# Homo sapiens DNA-directed RNA polymerase II subunit E (E5KT65)

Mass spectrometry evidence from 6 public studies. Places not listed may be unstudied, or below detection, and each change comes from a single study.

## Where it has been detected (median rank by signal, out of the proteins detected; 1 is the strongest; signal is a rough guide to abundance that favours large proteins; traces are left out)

  craniopharyngioma [rank 2300 of 5300 (1 study)]
  T2 cells [rank 2300 of 4700 (1 study)]
  T24 cells [rank 2600 of 5700 (1 study)]
  coronary artery smooth muscle cells [rank 2600 of 4000 (1 study)]

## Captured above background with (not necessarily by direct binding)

  GFP-WDR34 full-length pull-down vs GFP alone, in anti-GFP pull-downs from human hTERT-RPE1 WDR34-knockout cells stably expressing GFP-tagged proteins: 2.5× (n=2)
  GFP-WDR34 wild type pull-down vs GFP alone, in GFP-Trap pull-downs from human RPE1 WDR34 knockout cells stably expressing GFP-tagged proteins: 2.8× (n=2)